**SHISA2, Protein shisa-2 homolog in Homo sapiens [Q6UWI4]**

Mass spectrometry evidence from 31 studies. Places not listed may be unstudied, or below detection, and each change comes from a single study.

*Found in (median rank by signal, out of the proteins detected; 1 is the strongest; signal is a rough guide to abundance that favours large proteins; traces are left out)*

* urine | #1200 of 2000 (2 studies, 920 to 1400)
* NCI-H660 cells | #3200 of 9500 (1 study)
* stem cell-derived cerebral organoids | #3600 of 5600 (1 study)
* iPSC-derived midbrain progenitor cells | #4100 of 6700 (1 study)
* skin tumor | #4200 of 6500 (1 study)
* iPSC-derived cardiomyocytes | #5600 of 11000 (1 study)
* induced pluripotent stem cells | #4700 of 7700 (2 studies, 4100 to 5300)
* hESC-derived organoids | #4600 of 7200 (1 study)
* MDA-MB-231 cells | #4900 of 7700 (1 study)
* embryoid bodies | #6100 of 9000 (1 study)

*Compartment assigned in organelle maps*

* cytosol (UniProt gives endoplasmic reticulum) | iNeurons

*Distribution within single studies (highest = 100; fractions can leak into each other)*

* BT-549 cells 100, HCC1937 cells 21, HCC1187 cells 12, MCF7 cells 12, down to SK-BR-3 cells 7
* T47D cells 100, HCC38 cells 86, MCF7 cells 66, MDA-MB-157 cells 51, down to CAL-51 cells 22
* BT-549 cells 100, MDA-MB-231 cells 34, HCC1937 cells 15, HCC1599 cells 14, down to HCC2157 cells 5
* COG-LL-317 cells 100, P12-ICHIKAWA cells 89, COG-LL-402h cells 74, MOLT-16 cells 71, down to COG-LL-394h cells 5

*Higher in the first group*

* embryoid body differentiation vs undifferentiated stem cells [embryoid bodies differentiated from human H9 embryonic stem cells vs human H9 embryonic stem cells]: 2.9× (n=3)
* narciclasine (24 h) vs DMSO [human HMC3 microglial cells]: 2× (n=3)
* Torin2 (24 h) vs DMSO [human HMC3 microglial cells]: 3.9× (n=3)
* day 10 vs day 0 of neuronal differentiation [H9 human embryonic stem cells differentiating into induced neurons by NGN2 induction]: 1.5× (n=2)
* day 12 vs day 0 of neuronal differentiation [H9 human embryonic stem cells differentiating into induced neurons by NGN2 induction]: 2.2× (n=2)
* day 7 of neuronal differentiation vs undifferentiated iPSCs [human KOLF2.1J iPSCs differentiated into neurons in culture]: 5× (n=5)
* day 10 of neuronal differentiation vs undifferentiated iPSCs [human KOLF2.1J iPSCs differentiated into neurons in culture]: 5.2× (n=5)
* day 14 of neuronal differentiation vs undifferentiated iPSCs [human KOLF2.1J iPSCs differentiated into neurons in culture]: 4.1× (n=5)
* day 21 of neuronal differentiation vs undifferentiated iPSCs [human KOLF2.1J iPSCs differentiated into neurons in culture]: 5.5× (n=5)
* day 28 of neuronal differentiation vs undifferentiated iPSCs [human KOLF2.1J iPSCs differentiated into neurons in culture]: 2.4× (n=5)
* day 7 of differentiation vs day 0 iPSCs [human Ff-I01 iPSCs differentiated into hepatocyte-like cells in 2D culture]: 7× (n=3)
* day 9 of differentiation vs day 0 iPSCs [human Ff-I01 iPSCs differentiated into hepatocyte-like cells in 2D culture]: 2.3× (n=3)
* pitavastatin (24 h) vs DMSO, in LacZ-expressing cells [chronically BRAF-inhibitor adapted human K029A melanoma cells]: 1.8× (n=3)
* differentiation day 4 (96 h) vs proliferating myoblasts (day -1) [immortalized human KM155C25 skeletal muscle satellite cells]: 1.5× (n=3)
* long-term estrogen-deprived (LTED) vs parental, both serum-starved and unstimulated [human MCF7 breast cancer cells]: 3.9× (n=3)
* long-term estrogen-deprived (LTED) cells in their own estrogen-free medium vs parental cells in normal medium [human MCF7 breast cancer cells]: 2.4× (n=3)
* TGFb1 (20 ng/ml, 5 h) vs untreated, both with SETDB1 knockdown [conditioned medium of immortalized Duchenne muscular dystrophy human myotubes]: 3.1× (n=3)
* day 59 duct-like organoids vs day 13 pancreatic progenitors [pancreatic cells differentiated in vitro from human embryonic stem cell line HUES8]: 1.7× (n=3)
* day 60 vs day 40 [intact dorsal forebrain-enriched telencephalic organoids grown from human H9 embryonic stem cells]: 2.1× (n=3)
* TBXT-inhibiting DARPin D4 vs control DARPin E3_5, both with IGFBP3 knockout [human UM-Chor1 chordoma cells expressing Cas9]: 1.7× (n=3)

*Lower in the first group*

* STBD1 siRNA knockdown vs control siRNA [human clear cell renal cell carcinoma (ccRCC) cell line cells]: 2.5× (n=3)
* embryoid bodies vs iPSCs [embryoid bodies differentiated from human hi12 iPSCs vs human hi12 induced pluripotent stem cells]: 3.1× (n=3)
* day 1 vs day 0 of neuronal differentiation [H9 human embryonic stem cells differentiating into induced neurons by NGN2 induction]: 2.3× (n=2)
* day 2 vs day 0 of neuronal differentiation [H9 human embryonic stem cells differentiating into induced neurons by NGN2 induction]: 1.4× (n=2)
* iPSC-derived endothelial cells (day 21) vs undifferentiated iPSCs [human iPSC-derived endothelial cells vs human induced pluripotent stem cells]: quantified only in iPSC (n=3)
* day 11 of differentiation vs day 0 iPSCs [human Ff-I01 iPSCs differentiated into hepatocyte-like cells in 2D culture]: 1.5× (n=3)
* day 13 of differentiation vs day 0 iPSCs [human Ff-I01 iPSCs differentiated into hepatocyte-like cells in 2D culture]: 1.7× (n=3)
* day 21 of differentiation vs day 0 iPSCs [human Ff-I01 iPSCs differentiated into hepatocyte-like cells in 2D culture]: 2× (n=3)
* tamoxifen-resistant (TAMR) cells with 4-hydroxytamoxifen vs parental cells in normal medium [human MCF7 breast cancer cells]: quantified only in parental (n=3)
* palbociclib (7 days) vs DMSO, in serum-containing medium [human MDA-MB-231 breast cancer cells]: 4.9× (n=2)
* palbociclib (7 days) vs DMSO, serum-free medium for the last 24 h [human MDA-MB-231 breast cancer cells]: 2.4× (n=3)
* WEHI-092 (10 µM, 24 h) vs DMSO [human MDA-MB-231 breast cancer cells]: 3.3× (n=4)
* 8 days vs 0 min of differentiation [human pluripotent stem cells differentiating into cerebral organoids]: 2.9× (n=4)

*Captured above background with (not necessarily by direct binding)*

* Kir2.1 wild-type BioID vs transmembrane control BioID [BirA*-FLAG bait BioID streptavidin pull-downs from human Flp-In T-REx 293 cells]: quantified only in Kir2.1 WT (n=3)
* Kir2.1 Δ314-315 mutant BioID vs transmembrane control BioID [BirA*-FLAG bait BioID streptavidin pull-downs from human Flp-In T-REx 293 cells]: quantified only in Kir2.1 mutant (n=3)
* BirA-alpha-catenin pull-down vs BirA empty vector [streptavidin pull-downs from human HLF hepatocellular carcinoma cells expressing doxycycline-induced BirA-tagged proteins]: quantified only in BirA-CTNNA1 (n=3)

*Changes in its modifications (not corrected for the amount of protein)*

* S278 phosphorylation (Q6UWI4): 4 days vs 0 min of differentiation [human pluripotent stem cells differentiating into cerebral organoids]: 1.3× lower (n=4)
* S278 phosphorylation (Q6UWI4): 8 days vs 0 min of differentiation [human pluripotent stem cells differentiating into cerebral organoids]: 1.8× lower (n=4)